MBD3/NuRD interactors in human induced pluripotent stem cells: MBD3-3xFLAG pull-down versus untagged control

MBD3 is a core subunit of the NuRD (nucleosome remodelling and deacetylation) complex, a chromatin remodeller that also carries histone deacetylase activity and fine-tunes gene expression in pluripotent cells. A 3xFLAG tag was knocked into one endogenous MBD3 allele in human induced pluripotent stem cells. Nuclear extracts from tagged and untagged cells were then purified on anti-FLAG beads. Proteins enriched over the untagged control are candidate MBD3/NuRD components or partners.

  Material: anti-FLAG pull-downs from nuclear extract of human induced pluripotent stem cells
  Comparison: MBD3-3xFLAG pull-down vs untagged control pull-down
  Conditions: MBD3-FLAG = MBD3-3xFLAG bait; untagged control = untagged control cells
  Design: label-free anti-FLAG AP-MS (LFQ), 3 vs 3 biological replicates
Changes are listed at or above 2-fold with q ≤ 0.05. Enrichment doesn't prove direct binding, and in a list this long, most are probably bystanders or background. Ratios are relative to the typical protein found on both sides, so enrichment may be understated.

Of 932 proteins compared, 229 were enriched.

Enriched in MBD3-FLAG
gene	name	fold
MTA3	Metastasis-associated protein MTA3	3600-fold
MBD3	Methyl-CpG-binding domain protein 3	1600-fold
GATAD2B	Transcriptional repressor p66-beta	1600-fold
MTA2	Metastasis-associated protein MTA2	1300-fold
HDAC1	Histone deacetylase 1	680-fold
CHD4	Chromodomain-helicase-DNA-binding protein 4	460-fold
GATAD2A	Transcriptional repressor p66-alpha	380-fold
HDAC2	Histone deacetylase 2	230-fold
RBBP7	Histone-binding protein RBBP7	210-fold
MTA1	Metastasis-associated protein MTA1	210-fold
SALL3	Sal-like protein 3	200-fold
SALL4	Sal-like protein 4	200-fold
RBBP4	Histone-binding protein RBBP4	170-fold
SALL2	Sal-like protein 2	160-fold
BEND3	BEN domain-containing protein 3	160-fold
ZNF592	Zinc finger protein 592	120-fold
ZNF521	Zinc finger protein 521	92-fold
ZNF423	Zinc finger protein 423	59-fold
ZNF532	Zinc finger protein 532	45-fold
VRTN	Vertnin	44-fold
ZMYND8	MYND-type zinc finger-containing chromatin reader ZMYND8	32-fold
QSER1	Glutamine and serine-rich protein 1	23-fold
ZNF687	Zinc finger protein 687	18-fold
ZNF281	Zinc finger protein 281	6.6-fold
HNRNPF	Heterogeneous nuclear ribonucleoprotein F	6.2-fold
CSNK2A3/CSNK2A1	Casein kinase II subunit alpha 3	5.6-fold
ZNF24	Zinc finger protein 24	5.4-fold
ZC3H18	Zinc finger CCCH domain-containing protein 18	5.4-fold
CEBPZ	CCAAT/enhancer-binding protein zeta	4.8-fold
KHDRBS1	KH domain-containing, RNA-binding, signal transduction-associated protein 1	4.6-fold
HIC2	Hypermethylated in cancer 2 protein	4.5-fold
HSPA5	Endoplasmic reticulum chaperone BiP	4.2-fold
POU5F1	POU domain, class 5, transcription factor 1	4-fold
YLPM1	YLP motif-containing protein 1	3.8-fold
NPM1	Nucleophosmin	3.8-fold
ZNF787	Zinc finger protein 787	3.7-fold
HNRNPM	Heterogeneous nuclear ribonucleoprotein M	3.6-fold
KPNA2	Importin subunit alpha-1	3.3-fold
HNRNPH1	Heterogeneous nuclear ribonucleoprotein H	3.1-fold
U2SURP	U2 snRNP-associated SURP motif-containing protein	3.1-fold
RBM14	RNA-binding protein 14	3-fold
DDX5	Probable ATP-dependent RNA helicase DDX5	3-fold
KRT8	Keratin, type II cytoskeletal 8	3-fold
ALG13	UDP-N-acetylglucosamine transferase subunit ALG13	2.9-fold
DDX17	Probable ATP-dependent RNA helicase DDX17	2.9-fold
HSPA8	Heat shock cognate 71 kDa protein	2.9-fold
DDX46	Probable ATP-dependent RNA helicase DDX46	2.9-fold
ZMYM3	Zinc finger MYM-type protein 3	2.9-fold
PELP1	Proline-, glutamic acid- and leucine-rich protein 1	2.9-fold
MDN1	Midasin	2.8-fold
ZNF3	Zinc finger protein 3	2.7-fold
CIR1	Corepressor interacting with RBPJ 1	2.7-fold
DDX23	Probable ATP-dependent RNA helicase DDX23	2.7-fold
WDR18	WD repeat-containing protein 18	2.4-fold
SART1	U4/U6.U5 tri-snRNP-associated protein 1	2.4-fold
SF3B2	Splicing factor 3B subunit 2	2.3-fold
PPP6R3	Serine/threonine-protein phosphatase 6 regulatory subunit 3	2.3-fold
CDC5L	Cell division cycle 5-like protein	2.3-fold
ZFR	Zinc finger RNA-binding protein	2.3-fold
PRPF19	Pre-mRNA-processing factor 19	2.3-fold
PHF5A	PHD finger-like domain-containing protein 5A	2.3-fold
MATR3	Matrin-3	2.3-fold
LAS1L	Ribosomal biogenesis protein LAS1L	2.3-fold
HNRNPU	Heterogeneous nuclear ribonucleoprotein U	2.3-fold
ZNF638	Zinc finger protein 638	2.2-fold
EBNA1BP2	Probable rRNA-processing protein EBP2	2.2-fold
FIP1L1	Pre-mRNA 3'-end-processing factor FIP1	2.2-fold
SYNCRIP	Heterogeneous nuclear ribonucleoprotein Q	2.2-fold
DHX9	ATP-dependent RNA helicase A	2.2-fold
SF3B6	Splicing factor 3B subunit 6	2.1-fold
PRPF6	Pre-mRNA-processing factor 6	2.1-fold
TUBB2B	Tubulin beta-2B chain	2.1-fold
CHD7	Chromodomain-helicase-DNA-binding protein 7	2.1-fold
CHERP	Calcium homeostasis endoplasmic reticulum protein	2.1-fold
TUBB	Tubulin beta chain	2.1-fold
MTREX	Exosome RNA helicase MTR4	2-fold
SF3B1	Splicing factor 3B subunit 1	2-fold

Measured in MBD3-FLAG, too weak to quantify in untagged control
symbol	protein	replicates detected
CDK2AP1	Cyclin-dependent kinase 2-associated protein 1	3/3
SALL1	Sal-like protein 1	3/3
CHD3	Chromodomain-helicase-DNA-binding protein 3	3/3
ZNF219	Zinc finger protein 219	3/3
ERCC6/PGBD3	DNA excision repair protein ERCC-6	3/3
TRIM71	E3 ubiquitin-protein ligase TRIM71	3/3
KPNA4	Importin subunit alpha-3	3/3
ZNF512B	Zinc finger protein 512B	3/3
KPNA3	Importin subunit alpha-4	3/3
RPL29	Large ribosomal subunit protein eL29	3/3
KPNA6/KPNA5	Importin subunit alpha-7	3/3
CTBP2	C-terminal-binding protein 2	3/3
AKAP8	A-kinase anchor protein 8	3/3
SYNE1	Nesprin-1	3/3
PATZ1	POZ-, AT hook-, and zinc finger-containing protein 1	3/3
CPVL	Probable serine carboxypeptidase CPVL	3/3
GRN	Progranulin	3/3
RCN1	Reticulocalbin-1	3/3
ZNF296	Zinc finger protein 296	3/3
SUMO2	Small ubiquitin-related modifier 2	3/3
RRP1B	Ribosomal RNA processing protein 1 homolog B	3/3
OAT	Ornithine aminotransferase, mitochondrial	3/3
ARID3B	AT-rich interactive domain-containing protein 3B	3/3
BCL11A	BCL11 transcription factor A	3/3
KPNA1	Importin subunit alpha-5	3/3
SUMO1	Small ubiquitin-related modifier 1	3/3
TSHZ3	Teashirt homolog 3	3/3
SF3B4	Splicing factor 3B subunit 4	3/3
MRPS28	Small ribosomal subunit protein bS1m	3/3
CSNK2A2	Casein kinase II subunit alpha'	3/3
MRPL22	Large ribosomal subunit protein uL22m	3/3
TUBB3	Tubulin beta-3 chain	3/3
CSNK2B	Casein kinase II subunit beta	3/3
MRPS17	Small ribosomal subunit protein uS17m	3/3
ZBTB43	Zinc finger and BTB domain-containing protein 43	3/3
RPS15	Small ribosomal subunit protein uS19	3/3
MRPS18B	Small ribosomal subunit protein mS40	3/3
NOL9	Polynucleotide 5'-hydroxyl-kinase NOL9	3/3
NUP153	Nuclear pore complex protein Nup153	3/3
ZNF629	Zinc finger protein 629	3/3
SUGP2	SURP and G-patch domain-containing protein 2	3/3
MAGOH/MAGOHB	Protein mago nashi homolog	3/3
CPSF4	Cleavage and polyadenylation specificity factor subunit 4	3/3
MRPS14	Small ribosomal subunit protein uS14m	3/3
TEX10	Testis-expressed protein 10	3/3
EXOSC9	Exosome complex component RRP45	3/3
MYCBP	c-Myc-binding protein	3/3
WDR33	pre-mRNA 3' end processing protein WDR33	3/3
AKAP8L	A-kinase anchor protein 8-like	3/3
ALYREF	THO complex subunit 4	3/3
NAP1L1	Nucleosome assembly protein 1-like 1	3/3
AASS	Alpha-aminoadipic semialdehyde synthase, mitochondrial	3/3
RCL1	RNA 3'-terminal phosphate cyclase-like protein	3/3
KNOP1	Lysine-rich nucleolar protein 1	3/3
CDCA2	Cell division cycle-associated protein 2	3/3
MRPL50	Large ribosomal subunit protein mL50	3/3
TUBB6	Tubulin beta-6 chain	3/3
MRPL45	Large ribosomal subunit protein mL45	3/3
ARID3A	AT-rich interactive domain-containing protein 3A	3/3
POLRMT	DNA-directed RNA polymerase, mitochondrial	3/3
RBM5	RNA-binding protein 5	3/3
DDX52	Probable ATP-dependent RNA helicase DDX52	3/3
CTNND1	Catenin delta-1	3/3
SAFB/SAFB2	Scaffold attachment factor B1	3/3
CAD	Multifunctional protein CAD	3/3
MAIP1	m-AAA protease-interacting protein 1, mitochondrial	3/3
SF3A3	Splicing factor 3A subunit 3	3/3
ZNF131	Zinc finger protein 131	3/3
RBAK	RB-associated KRAB zinc finger protein	3/3
KAT8	Histone acetyltransferase KAT8	3/3
NEPRO	Nucleolus and neural progenitor protein	3/3
NOL7	U3 small nucleolar RNA-associated protein NOL7	3/3
YTHDF2	YTH domain-containing family protein 2	3/3
MRPL41	Large ribosomal subunit protein mL41	3/3
PHF20L1	PHD finger protein 20-like protein 1	3/3
MRPS16	Small ribosomal subunit protein bS16m	3/3
ZNF326	DBIRD complex subunit ZNF326	3/3
DDX18	ATP-dependent RNA helicase DDX18	3/3
PWWP2A	PWWP domain-containing protein 2A	3/3
DNAJA3	DnaJ homolog subfamily A member 3, mitochondrial	3/3
KIF20B	Kinesin-like protein KIF20B	3/3
NOC4L	Nucleolar complex protein 4 homolog	3/3
LAMC1	Laminin subunit gamma-1	3/3
ICE1	Little elongation complex subunit 1	3/3
PRDM14	PR domain zinc finger protein 14	3/3
NOM1	Nucleolar MIF4G domain-containing protein 1	3/3
NOC2L	Nucleolar complex protein 2 homolog	3/3
DNTTIP2	Deoxynucleotidyltransferase terminal-interacting protein 2	3/3
SETD2	Histone-lysine N-methyltransferase SETD2	3/3
TCERG1	Transcription elongation regulator 1	3/3
RRS1	Ribosome biogenesis regulatory protein homolog	3/3
ZCCHC8	Zinc finger CCHC domain-containing protein 8	3/3
RBPMS	RNA-binding protein with multiple splicing	3/3
ZC3H14	Zinc finger CCCH domain-containing protein 14	3/3
FADS2	Acyl-CoA 6-desaturase	3/3
NUDT21	Cleavage and polyadenylation specificity factor subunit 5	3/3
NOP14	Nucleolar protein 14	3/3
DDX24	ATP-dependent RNA helicase DDX24	3/3
GPATCH4	G patch domain-containing protein 4	3/3
XRCC1	DNA repair protein XRCC1	3/3
HADHA	Trifunctional enzyme subunit alpha, mitochondrial	3/3
RBM8A	RNA-binding protein 8A	3/3
PLRG1	Pleiotropic regulator 1	3/3
UTP18	U3 small nucleolar RNA-associated protein 18 homolog	3/3
PWP1	Periodic tryptophan protein 1 homolog	3/3
WTAP	Pre-mRNA-splicing regulator WTAP	3/3
MRPL57	Large ribosomal subunit protein mL63	3/3
TCF20	Transcription factor 20	3/3
SORL1	Sortilin-related receptor	3/3
DDX39B/DDX39A	Spliceosome RNA helicase DDX39B	3/3
PRDX3	Thioredoxin-dependent peroxide reductase, mitochondrial	3/3
POP1	Ribonucleases P/MRP protein subunit POP1	3/3
SRRT	Serrate RNA effector molecule homolog	3/3
E2F6	Transcription factor E2F6	3/3
ZMYM1	Zinc finger MYM-type protein 1	3/3
XPC	DNA repair protein complementing XP-C cells	3/3
AMD1	S-adenosylmethionine decarboxylase proenzyme	3/3
ZNF740	Zinc finger protein 740	3/3
RBM34	RNA-binding protein 34	3/3
SNRPB2	U2 small nuclear ribonucleoprotein B''	3/3
ANKFY1	Rabankyrin-5	3/3
NUP214	Nuclear pore complex protein Nup214	3/3
RBM6	RNA-binding protein 6	3/3
SENP3	Sentrin-specific protease 3	3/3
PHF14	PHD finger protein 14	3/3
RACGAP1	Rac GTPase-activating protein 1	3/3
KNL1	Outer kinetochore KNL1 complex subunit KNL1	3/3
ZFX/ZFY	Zinc finger X-chromosomal protein	3/3
DSN1	Kinetochore-associated protein DSN1 homolog	3/3
SRP72	Signal recognition particle subunit SRP72	3/3
NID1	Nidogen-1	3/3
SRSF4	Serine/arginine-rich splicing factor 4	3/3
ATAD5	ATPase family AAA domain-containing protein 5	3/3
ARMCX4	Armadillo repeat-containing X-linked protein 4	3/3
NACC1	Nucleus accumbens-associated protein 1	3/3
BBX	HMG box transcription factor BBX	3/3
RNF138	E3 ubiquitin-protein ligase RNF138	3/3
UBN2	Ubinuclein-2	3/3
PNISR	Arginine/serine-rich protein PNISR	3/3
SF3A2	Splicing factor 3A subunit 2	3/3
PPAN	Suppressor of SWI4 1 homolog	3/3
ZNF566	Zinc finger protein 566	3/3
ZSCAN25	Zinc finger and SCAN domain-containing protein 25	3/3
NSD2	Histone-lysine N-methyltransferase NSD2	3/3
ZC3H11A	Zinc finger CCCH domain-containing protein 11A	3/3
ZNF407	Zinc finger protein 407	3/3
CHD6	Chromodomain-helicase-DNA-binding protein 6	3/3
SPEN	Msx2-interacting protein	3/3
ZNF569	Zinc finger protein 569	3/3
TTF1	Transcription termination factor 1	3/3
TNKS1BP1	182 kDa tankyrase-1-binding protein	3/3
LUZP1	Leucine zipper protein 1	3/3

Core NuRD subunits are among the most enriched proteins: MBD3 itself, MTA1–3, GATAD2A/B, CHD4, HDAC1/2 and RBBP4/7, with CHD3 and CDK2AP1 detected only in the tagged pull-downs. Lower-stoichiometry partners include the SALL family, ZNF423, VRTN, BEND3 and the ERCC6–PGBD3 fusion, which carries a transposase-derived domain found in humans but not mice. Fold enrichment in a pull-down reflects co-purification with the bait, not abundance in the cell. The three replicates in each group are repeat pull-downs from one nuclear extract preparation, not independent cultures.